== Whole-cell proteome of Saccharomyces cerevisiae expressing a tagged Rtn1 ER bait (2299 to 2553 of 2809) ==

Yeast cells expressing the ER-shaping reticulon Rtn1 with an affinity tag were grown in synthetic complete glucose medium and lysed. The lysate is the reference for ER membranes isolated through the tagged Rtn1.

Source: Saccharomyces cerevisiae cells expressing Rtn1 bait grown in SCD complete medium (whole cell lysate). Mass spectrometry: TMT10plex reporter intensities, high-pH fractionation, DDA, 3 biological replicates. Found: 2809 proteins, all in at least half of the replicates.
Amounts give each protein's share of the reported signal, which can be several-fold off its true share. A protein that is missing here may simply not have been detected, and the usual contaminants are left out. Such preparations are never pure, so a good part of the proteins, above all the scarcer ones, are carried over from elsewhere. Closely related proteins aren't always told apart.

2299. Serine/threonine-protein kinase/endoribonuclease IRE1 (IRE1) — 59 ppm, known location: endoplasmic reticulum
2300. Peptidyl-prolyl cis-trans isomerase CPR4 (CPR4) — 59 ppm, known location: membrane
2301. Probable mannosyltransferase KTR7 (KTR7) — 59 ppm, known location: membrane
2302. Protein SKG6 (SKG6) — 59 ppm, known location: membrane
2303. Probable serine/threonine-protein kinase RTK1 (RTK1) — 59 ppm
2304. Transcriptional activator/repressor GIS1 (GIS1) — 59 ppm, known location: nucleus
2305. tRNA:m(4)X modification enzyme TRM13 (TRM13) — 59 ppm, known location: cytoplasm and nucleus
2306. Protein SOK2 (SOK2) — 59 ppm, known location: nucleus
2307. Restriction of telomere capping protein 5 (RTC5) — 59 ppm, known location: cytoplasm
2308. Histone deacetylase RPD3 (RPD3) — 58 ppm, known location: cytoplasm and nucleus
2309. Vacuolar protein sorting-associated protein IST1 (IST1) — 58 ppm, known location: cytoplasm and endosome
2310. 6-phosphogluconate dehydrogenase, decarboxylating 2 (GND2) — 58 ppm
2311. Protein PET117, mitochondrial (PET117) — 58 ppm, known location: mitochondrion
2312. Cytochrome c oxidase subunit 9, mitochondrial (COX9) — 58 ppm, known location: mitochondrion
2313. Vacuolar protein sorting-associated protein 62 (VPS62) — 58 ppm, known location: membrane
2314. Transcriptional protein SWT1 (SWT1) — 58 ppm, known location: nucleus
2315. Peroxisome assembly protein 22 (PEX22) — 58 ppm, known location: peroxisome
2316. Intermediate cleaving peptidase 55 (ICP55) — 58 ppm, known location: nucleus and mitochondrion
2317. Nucleus-vacuole junction protein 1 (NVJ1) — 57 ppm, known location: nucleus
2318. DNA polymerase alpha subunit B (POL12) — 57 ppm, known location: nucleus
2319. Protein LST4 (LST4) — 57 ppm
2320. UPF0744 protein YSC83 (YSC83) — 57 ppm, known location: mitochondrion
2321. Ubiquitin-like-specific protease 1 (ULP1) — 57 ppm
2322. Sister chromatid cohesion protein 2 (SCC2) — 57 ppm, known location: nucleus and chromosome
2323. Condensin complex subunit 2 (BRN1) — 57 ppm, known location: nucleus and cytoplasm
2324. Negative regulator of RAS-cAMP pathway (MKS1) — 56 ppm, known location: nucleus
2325. Protein ZRG17 (ZRG17) — 56 ppm, known location: endoplasmic reticulum
2326. Nucleoporin POM34 (POM34) — 56 ppm, known location: nucleus and nuclear pore complex
2327. Conserved oligomeric Golgi complex subunit 1 (COG1) — 56 ppm, known location: Golgi
2328. Transgelin (SCP1) — 56 ppm, known location: cytoplasm and cytoskeleton
2329. Structural maintenance of chromosomes protein 5 (SMC5) — 56 ppm, known location: nucleus and chromosome
2330. DNA-directed RNA polymerases I and III subunit RPAC2 (RPC19) — 56 ppm, known location: nucleus and nucleolus
2331. Guanine nucleotide exchange factor subunit RGP1 (RGP1) — 56 ppm, known location: Golgi
2332. Dihydrofolate reductase (DFR1) — 56 ppm
2333. Exosome complex component RRP4 (RRP4) — 56 ppm, known location: cytoplasm and nucleus
2334. Protein-toxin resistance protein KTD1 (KTD1) — 56 ppm, known location: vacuole and Golgi
2335. Low affinity K(+) transporter 1 (KCH1) — 56 ppm, known location: vacuole and cell membrane
2336. Dolichyl pyrophosphate Man9GlcNAc2 alpha-1,3-glucosyltransferase (ALG6) — 56 ppm, known location: endoplasmic reticulum
2337. Probable oxidoreductase ENV9 (ENV9) — 56 ppm, known location: lipid droplet and membrane
2338. 26S proteasome regulatory subunit RPN14 (RPN14) — 56 ppm, known location: cytoplasm and nucleus
2339. Cytoplasmic 60S subunit biogenesis factor REI1 (REI1) — 55 ppm, known location: cytoplasm
2340. 2',3'-cyclic-nucleotide 3'-phosphodiesterase (CPD1) — 55 ppm, known location: Golgi
2341. Transmembrane 9 superfamily member 2 (TMN2) — 55 ppm, known location: vacuole
2342. Guanine nucleotide exchange factor SRM1 (SRM1) — 55 ppm, known location: nucleus
2343. Probable ERAD-associated E3 ubiquitin-protein ligase ASI1 (ASI3) — 55 ppm, known location: nucleus
2344. Nuclear mRNA export protein SAC3 (SAC3) — 55 ppm, known location: nucleus
2345. Structural protein MDM1 (MDM1) — 54 ppm, known location: cytoplasm
2346. Weak acid resistance protein 1 (WAR1) — 54 ppm, known location: nucleus
2347. Vacuolar basic amino acid transporter 1 (VBA1) — 54 ppm, known location: vacuole
2348. Uncharacterized protein YPR063C (YPR063C) — 54 ppm, known location: endoplasmic reticulum
2349. Diphthine--ammonia ligase (DPH6) — 54 ppm, known location: cytoplasm
2350. Putative 6-phosphofructo-2-kinase/fructose-2,6-bisphosphatase YLR345W (YLR345W) — 54 ppm, known location: cytoplasm
2351. Eisosome protein SEG2 (SEG2) — 54 ppm, known location: cell membrane
2352. 3-hydroxy-3-methylglutaryl-coenzyme A reductase 1 (HMG1) — 54 ppm, known location: endoplasmic reticulum and nucleus
2353. Small ribosomal subunit protein bS18m (RSM18) — 54 ppm, known location: mitochondrion
2354. ATP-dependent helicase HRQ1 (HRQ1) — 54 ppm, known location: nucleus
2355. CDC48-associated ubiquitin-like/zinc finger protein 1 (CUZ1) — 54 ppm, known location: cytoplasm and nucleus
2356. Aspartate--tRNA ligase, mitochondrial (MSD1) — 54 ppm, known location: mitochondrion
2357. ADP,ATP carrier protein 3 (AAC3) — 54 ppm, known location: mitochondrion
2358. Probable serine/threonine-protein kinase KCC4 (KCC4) — 54 ppm, known location: bud neck
2359. Apoptosis-inducing factor 1 (AIF1) — 54 ppm, known location: mitochondrion and nucleus
2360. Altered inheritance of mitochondria protein 44 (AIM44) — 54 ppm, known location: bud neck
2361. Bud site selection protein 4 (BUD4) — 53 ppm, known location: bud neck
2362. CTD kinase subunit gamma (CTK3) — 53 ppm, known location: nucleus and nucleolus
2363. Iron transport multicopper oxidase FET3 (FET3) — 53 ppm, known location: cell membrane
2364. Fatty acyl-CoA synthetase and RNA processing-associated kinase 1 (FRK1) — 53 ppm, known location: cytoplasm
2365. tRNA-specific adenosine deaminase 1 (TAD1) — 53 ppm
2366. Protein ECM30 (ECM30) — 53 ppm, known location: cytoplasm
2367. Protein LDB19 (LDB19) — 53 ppm, known location: cytoplasm and Golgi
2368. ADP-ribose 1''-phosphate phosphatase (POA1) — 52 ppm
2369. Cell division control protein 11 (CDC11) — 52 ppm, known location: membrane and bud neck
2370. Pre-mRNA-splicing factor SLU7 (SLU7) — 52 ppm, known location: nucleus
2371. Tyrosine--tRNA ligase, mitochondrial (MSY1) — 52 ppm, known location: mitochondrion
2372. Monothiol glutaredoxin-5, mitochondrial (GRX5) — 52 ppm, known location: mitochondrion
2373. Regulator of V-ATPase in vacuolar membrane protein 1 (RAV1) — 52 ppm, known location: endomembrane system
2374. Dynamin-like GTPase MGM1, mitochondrial (MGM1) — 52 ppm, known location: mitochondrion
2375. ATP synthase subunit 5, mitochondrial (ATP5) — 52 ppm, known location: mitochondrion
2376. Uncharacterized protein YHR202W (YHR202W) — 52 ppm, known location: vacuole
2377. ATP synthase subunit f, mitochondrial (ATP17) — 52 ppm, known location: mitochondrion
2378. tRNA threonylcarbamoyladenosine dehydratase 2 (TCD2) — 52 ppm, known location: mitochondrion
2379. RNA-binding protein RMD9, mitochondrial (RMD9) — 52 ppm, known location: mitochondrion
2380. Uncharacterized protein YGR127W (YGR127W) — 51 ppm
2381. Protein transport protein SEC39 (SEC39) — 51 ppm, known location: endoplasmic reticulum
2382. Sterol uptake control protein 2 (UPC2) — 51 ppm, known location: nucleus
2383. Uncharacterized protein YBR197C (YBR197C) — 51 ppm
2384. Mitochondrial FAD-linked sulfhydryl oxidase ERV1 (ERV1) — 51 ppm, known location: mitochondrion
2385. Origin recognition complex subunit 6 (ORC6) — 51 ppm, known location: nucleus
2386. Inner kinetochore subunit OKP1 (OKP1) — 51 ppm, known location: nucleus and chromosome
2387. Pre-rRNA-processing protein RIX1 (RIX1) — 51 ppm, known location: nucleus
2388. Ribosome biogenesis protein NSA2 (NSA2) — 51 ppm, known location: nucleus and nucleolus
2389. Protein arginine N-methyltransferase 1 (HMT1) — 51 ppm, known location: nucleus
2390. Probable alcohol acetyltransferase (IMO32) — 51 ppm, known location: mitochondrion
2391. Serine/threonine-protein kinase KSP1 (KSP1) — 50 ppm, known location: nucleus
2392. Uncharacterized membrane protein YMR155W (YMR155W) — 50 ppm, known location: membrane
2393. Glutaredoxin-2 (GRX2) — 50 ppm, known location: cytoplasm and mitochondrion
2394. Myo-inositol transporter 2 (ITR2) — 50 ppm, known location: cell membrane
2395. Guanine nucleotide exchange factor subunit RIC1 (RIC1) — 50 ppm, known location: Golgi
2396. Serine/threonine-protein phosphatase 4 regulatory subunit 3 (PSY2) — 50 ppm, known location: nucleus
2397. 4-hydroxybenzoate polyprenyltransferase, mitochondrial (COQ2) — 50 ppm, known location: mitochondrion
2398. Putative multicopper oxidase GMC1 (GMC1) — 50 ppm
2399. Glycerol uptake/efflux facilitator protein (FPS1) — 50 ppm, known location: membrane
2400. Enhancer of polycomb-like protein 1 (EPL1) — 50 ppm, known location: nucleus
2401. MICOS complex subunit MIC10 (MIC10) — 50 ppm, known location: mitochondrion
2402. Uncharacterized protein YLR361C-A (YLR361C-A) — 49 ppm
2403. Serine/threonine-protein kinase YPK2/YKR2 (YPK2) — 49 ppm, known location: cytoplasm
2404. Membrane protein PTM1 (PTM1) — 49 ppm, known location: Golgi and early endosome membrane
2405. Calcium channel YVC1 (YVC1) — 49 ppm, known location: vacuole
2406. Replication factor A protein 3 (RFA3) — 49 ppm, known location: nucleus
2407. Uncharacterized protein JIP4 (JIP4) — 49 ppm
2408. Structural maintenance of chromosomes protein 6 (SMC6) — 49 ppm, known location: nucleus and chromosome
2409. Glucose N-acetyltransferase 1 (GNT1) — 49 ppm, known location: Golgi and vacuole
2410. Monothiol glutaredoxin-6 (GRX6) — 49 ppm, known location: vacuole
2411. Serine/threonine-protein kinase MEC1 (MEC1) — 48 ppm, known location: nucleus
2412. Chromatin modification-related protein YNG2 (YNG2) — 48 ppm, known location: nucleus
2413. Uncharacterized protein YOR296W (YOR296W) — 48 ppm, known location: cytoplasm
2414. GPI transamidase component GPI16 (GPI16) — 48 ppm, known location: endoplasmic reticulum
2415. Suppressor protein STP22 of temperature-sensitive alpha-factor receptor and arginine permease (STP22) — 48 ppm, known location: cytoplasm and endosome
2416. Zinc-regulated transporter 3 (ZRT3) — 48 ppm, known location: vacuole
2417. Ubiquitin-conjugating enzyme E2 6 (UBC6) — 48 ppm, known location: endoplasmic reticulum
2418. Transcription initiation factor TFIID subunit 8 (TAF8) — 48 ppm, known location: nucleus
2419. DNA repair protein RAD9 (RAD9) — 48 ppm, known location: nucleus
2420. BNI1-related protein 1 (BNR1) — 48 ppm
2421. Methyltransferase OMS1, mitochondrial (OMS1) — 48 ppm, known location: mitochondrion
2422. DNA repair and recombination protein RAD26 (RAD26) — 48 ppm, known location: nucleus
2423. Rho-type GTPase-activating protein 1 (RGA1) — 48 ppm
2424. Pyruvate decarboxylase isozyme 3 (PDC6) — 48 ppm, known location: cytoplasm
2425. Histone deacetylase complex subunit CTI6 (CTI6) — 48 ppm, known location: nucleus
2426. U2 snRNP component HSH155 (HSH155) — 48 ppm, known location: nucleus
2427. Protein HBT1 (HBT1) — 48 ppm, known location: cytoplasm
2428. Condensin complex subunit 1 (YCS4) — 48 ppm, known location: nucleus and chromosome
2429. Low-affinity phosphate transporter PHO90 (PHO90) — 47 ppm, known location: membrane
2430. V0 assembly protein 1 (VOA1) — 47 ppm, known location: vacuole and endoplasmic reticulum
2431. Nitrosoguanidine resistance protein SNG1 (SNG1) — 47 ppm, known location: membrane
2432. ERAD-associated E3 ubiquitin-protein ligase ASI1 (ASI1) — 47 ppm, known location: nucleus
2433. Protein SSO1 (SSO1) — 47 ppm, known location: membrane
2434. Probable trehalase (NTH2) — 47 ppm
2435. Signal peptidase complex subunit 3 (SPC3) — 47 ppm, known location: endoplasmic reticulum
2436. Large ribosomal subunit protein eL8B (RPL8B) — 47 ppm, known location: cytoplasm
2437. Protein EMP46 (EMP46) — 47 ppm, known location: Golgi and endoplasmic reticulum
2438. Tyrosine-protein phosphatase 3 (PTP3) — 47 ppm, known location: cytoplasm
2439. Mitochondrial fission 1 protein (FIS1) — 46 ppm, known location: mitochondrion
2440. Monopolar spindle protein 2 (MPS2) — 46 ppm, known location: nucleus and cytoplasm
2441. Probable 26S proteasome subunit YTA6 (YTA6) — 46 ppm
2442. SPS-sensor serine protease component SSY5 (SSY5) — 46 ppm, known location: cell membrane
2443. Inorganic phosphate transporter PHO87 (PHO87) — 46 ppm, known location: membrane
2444. Serine/threonine-protein kinase RIM15 (RIM15) — 46 ppm, known location: cytoplasm and nucleus
2445. Inositol diphosphatase SIW14 (SIW14) — 46 ppm, known location: cytoplasm
2446. Cytochrome oxidase assembly protein SHY1 (SHY1) — 46 ppm, known location: mitochondrion
2447. Transcriptional regulatory protein ASH1 (ASH1) — 45 ppm, known location: nucleus
2448. Mitochondrial Rho GTPase 1 (GEM1) — 45 ppm, known location: mitochondrion
2449. Processing of GAS1 and ALP protein 2 (PGA2) — 45 ppm, known location: endoplasmic reticulum and nucleus
2450. Nuclear migration protein JNM1 (JNM1) — 45 ppm, known location: cytoplasm and cytoskeleton
2451. Protein YIP4 (YIP4) — 45 ppm, known location: Golgi
2452. Spindle pole body assembly component MPS3 (MPS3) — 45 ppm, known location: nucleus and cytoplasm
2453. Vacuolar amino acid transporter 3 (AVT3) — 45 ppm, known location: vacuole
2454. Protein FMP32, mitochondrial (FMP32) — 45 ppm, known location: mitochondrion and membrane
2455. UDP-N-acetylglucosamine transferase subunit ALG13 (ALG13) — 45 ppm, known location: endoplasmic reticulum
2456. Regulator of phospholipase D SRF1 (SRF1) — 45 ppm, known location: membrane
2457. Protein AIR1 (AIR1) — 45 ppm, known location: cytoplasm and nucleus
2458. Serine/threonine-protein phosphatase 2B catalytic subunit A1 (CNA1) — 45 ppm
2459. Casein kinase I homolog 1 (YCK1) — 45 ppm, known location: cell membrane and mitochondrion
2460. Arginine--tRNA ligase, mitochondrial (MSR1) — 45 ppm, known location: mitochondrion
2461. Putative acetyltransferase YJL218W (YJL218W) — 45 ppm
2462. CTD kinase subunit beta (CTK2) — 45 ppm, known location: nucleus and nucleolus
2463. Protein MLF3 (MLF3) — 44 ppm, known location: cytoplasm
2464. Kinetochore protein NDC80 (NDC80) — 44 ppm, known location: nucleus and chromosome
2465. Low-affinity glucose transporter HXT3 (HXT3) — 44 ppm, known location: membrane
2466. Periplasmic acid trehalase ATH1 (ATH1) — 44 ppm, known location: membrane and vacuole
2467. Uncharacterized protein YDL144C (YDL144C) — 44 ppm, known location: cytoplasm and nucleus
2468. Target of rapamycin complex 2 subunit AVO1 (AVO1) — 44 ppm, known location: cell membrane and vacuole
2469. RNA polymerase II subunit A C-terminal domain phosphatase SSU72 (SSU72) — 44 ppm, known location: nucleus
2470. Ribosome assembly protein 4 (RSA4) — 44 ppm, known location: nucleus and nucleolus
2471. Bud site selection protein 20 (BUD20) — 44 ppm, known location: nucleus and cytoplasm
2472. UPF0592 protein YDL073W (YDL073W) — 44 ppm
2473. Serine/threonine-protein kinase PKH3 (PKH3) — 44 ppm
2474. Serine/threonine-protein kinase KIC1 (KIC1) — 43 ppm
2475. Factor arrest protein 3 (FAR3) — 43 ppm, known location: endoplasmic reticulum
2476. Oxysterol-binding protein homolog 6 (OSH6) — 43 ppm, known location: cytoplasm and cell membrane
2477. Uncharacterized protein YKL063C (YKL063C) — 43 ppm
2478. Protein PRY2 (PRY2) — 43 ppm, known location: secreted
2479. Protein CSF1 (CSF1) — 43 ppm, known location: cell membrane and endoplasmic reticulum
2480. Cell division control protein 1 (CDC1) — 43 ppm, known location: membrane
2481. Importin subunit beta-2 (KAP104) — 43 ppm, known location: cytoplasm and nucleus
2482. Endoribonuclease YSH1 (YSH1) — 43 ppm, known location: nucleus
2483. Mannose 6-phosphate receptor-like protein 1 (MRL1) — 43 ppm, known location: Golgi and endosome membrane
2484. Phospholipid-transporting ATPase accessory subunit CDC50 (CDC50) — 43 ppm, known location: Golgi and late endosome membrane
2485. DNA-dependent ATPase MGS1 (MGS1) — 43 ppm, known location: nucleus
2486. LAS seventeen-binding protein 1 (LSB1) — 43 ppm, known location: cytoplasm and nucleus
2487. Lethal(2) giant larvae protein homolog SRO7 (SRO7) — 43 ppm, known location: cytoplasm and cell membrane
2488. Protein SCO1, mitochondrial (SCO1) — 43 ppm, known location: mitochondrion
2489. Ribosome quality control complex subunit 1 (RQC1) — 42 ppm, known location: cytoplasm
2490. Hexaprenyl pyrophosphate synthase, mitochondrial (COQ1) — 42 ppm, known location: mitochondrion
2491. Membrane protein TMS1 (TMS1) — 42 ppm, known location: membrane
2492. Ornithine carbamoyltransferase (ARG3) — 42 ppm, known location: cytoplasm
2493. TEL2-interacting protein 1 (TTI1) — 42 ppm, known location: cytoplasm and nucleus
2494. Bifunctional protein RIB2 (RIB2) — 42 ppm, known location: cytoplasm
2495. K(+)/H(+) antiporter 1 (KHA1) — 42 ppm, known location: membrane
2496. Protein TEX1 (TEX1) — 42 ppm, known location: nucleus
2497. Obg-like ATPase homolog (YLF2) — 42 ppm, known location: mitochondrion
2498. tRNA-dihydrouridine(20a/20b) synthase [NAD(P)+] (DUS4) — 42 ppm
2499. Acyl-protein thioesterase 1 (YLR118C) — 42 ppm, known location: cytoplasm and nucleus
2500. Repression factor of MSEs protein 1 (RFM1) — 42 ppm, known location: nucleus
2501. 4-aminobutyrate aminotransferase (UGA1) — 42 ppm, known location: cytoplasm
2502. CAAX prenyl protease 1 (STE24) — 42 ppm, known location: endoplasmic reticulum
2503. Sterol esterase TGL1 (TGL1) — 42 ppm, known location: lipid droplet and membrane
2504. Ino eighty subunit 4 (IES4) — 42 ppm, known location: nucleus
2505. High-affinity hexose transporter HXT7 (HXT7) — 42 ppm, known location: membrane
2506. ADIPOR-like receptor IZH2 (IZH2) — 42 ppm, known location: membrane
2507. Lanosterol synthase ERG7 (ERG7) — 41 ppm, known location: lipid droplet and endoplasmic reticulum
2508. RHO1 GEF localizing protein 1 (RGL1) — 41 ppm
2509. Cytoplasmic tRNA 2-thiolation protein 2 (NCS2) — 41 ppm, known location: cytoplasm
2510. ATP-dependent RNA helicase DBP6 (DBP6) — 41 ppm, known location: nucleus and nucleolus
2511. SUR7 family protein FMP45 (FMP45) — 41 ppm, known location: cell membrane
2512. Mitochondrial import receptor subunit TOM22 (TOM22) — 41 ppm, known location: mitochondrion
2513. E3 SUMO-protein ligase SIZ1 (SIZ1) — 41 ppm, known location: cytoplasm and nucleus
2514. Protein SPT23 (SPT23) — 40 ppm
2515. Peroxisomal targeting signal receptor (PEX5) — 40 ppm, known location: cytoplasm and cytosol
2516. Copper-transporting ATPase (CCC2) — 40 ppm, known location: Golgi
2517. Uncharacterized TLC domain-containing protein YPR114W (YPR114W) — 40 ppm, known location: endoplasmic reticulum
2518. Uncharacterized WD repeat-containing protein YNL035C (YNL035C) — 40 ppm
2519. Pentamidine resistance factor, mitochondrial (PNT1) — 40 ppm, known location: mitochondrion
2520. Histone transcription regulator 3 (HIR3) — 40 ppm, known location: nucleus and chromosome
2521. Kynurenine formamidase (BNA7) — 40 ppm
2522. Restriction of telomere capping protein 4 (RTC4) — 40 ppm, known location: cytoplasm and nucleus
2523. Serine/threonine-protein kinase Haspin homolog ALK1 (ALK1) — 40 ppm
2524. Bypass of stop codon protein 6 (BSC6) — 40 ppm, known location: Golgi
2525. Tubulin alpha-3 chain (TUB3) — 40 ppm, known location: cytoplasm and cytoskeleton
2526. Putative redox protein FMP46, mitochondrial (FMP46) — 40 ppm, known location: mitochondrion
2527. SIT4-associating protein SAP190 (SAP190) — 40 ppm, known location: cytoplasm
2528. Regulatory protein SIR4 (SIR4) — 39 ppm, known location: nucleus
2529. Transcriptional regulatory protein UME6 (UME6) — 39 ppm, known location: nucleus
2530. Beta-glucan synthesis-associated protein SKN1 (SKN1) — 39 ppm, known location: membrane
2531. Anti-silencing protein 2 (ASF2) — 39 ppm
2532. ATP-dependent DNA helicase SRS2 (SRS2) — 39 ppm, known location: nucleus
2533. Dolichyl-diphosphooligosaccharide--protein glycosyltransferase subunit OST6 (OST6) — 39 ppm, known location: endoplasmic reticulum
2534. General amino-acid permease GAP1 (GAP1) — 39 ppm, known location: cell membrane and endoplasmic reticulum
2535. Calmodulin (CMD1) — 39 ppm, known location: cytoplasm and cytoskeleton
2536. Protein FMP42 (FMP42) — 39 ppm, known location: vacuole
2537. Cell wall mannoprotein CIS3 (CIS3) — 39 ppm, known location: secreted and cell wall
2538. Translation initiation factor eIF2 assembly protein (CDC123) — 38 ppm, known location: cytoplasm
2539. Deoxycytidylate deaminase (DCD1) — 38 ppm
2540. High osmolarity signaling protein SHO1 (SHO1) — 38 ppm, known location: cell membrane and bud
2541. Protein MMF1, mitochondrial (MMF1) — 38 ppm, known location: mitochondrion
2542. Dolichyl-diphosphooligosaccharide--protein glycosyltransferase subunit 1 (OST1) — 38 ppm, known location: endoplasmic reticulum
2543. DASH complex subunit DAM1 (DAM1) — 38 ppm, known location: nucleus and cytoplasm
2544. Mitochondrial fusion and transport protein UGO1 (UGO1) — 38 ppm, known location: mitochondrion
2545. Nucleotide exchange factor SIL1 (SIL1) — 38 ppm, known location: endoplasmic reticulum
2546. Palmitoyltransferase PFA4 (PFA4) — 38 ppm, known location: endoplasmic reticulum
2547. Origin recognition complex subunit 1 (ORC1) — 38 ppm, known location: nucleus
2548. Mitochondrial glycine transporter (HEM25) — 38 ppm, known location: mitochondrion
2549. Transcription factor tau 55 kDa subunit (TFC7) — 38 ppm, known location: nucleus
2550. ADP-ribosylation factor GTPase-activating protein effector protein 1 (AGE1) — 38 ppm, known location: cytoplasm
2551. Metal homeostatis protein BSD2 (BSD2) — 37 ppm, known location: endoplasmic reticulum and vacuole
2552. Autophagy-related protein 2 (ATG2) — 37 ppm, known location: preautophagosomal structure membrane and endoplasmic reticulum
2553. Transcriptional regulatory protein GAT1 (GAT1) — 37 ppm, known location: nucleus